**LOC100785668 – Ribosomal_L18_c domain-containing protein, Glycine max**

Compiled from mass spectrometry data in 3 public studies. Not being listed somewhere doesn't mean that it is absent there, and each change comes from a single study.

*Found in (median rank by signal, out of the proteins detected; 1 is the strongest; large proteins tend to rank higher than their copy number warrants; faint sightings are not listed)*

root	rank 190 of 5500 (1 study)
seed	rank 440 of 3500 (1 study)
alternative protein food	rank 580 of 4300 (1 study)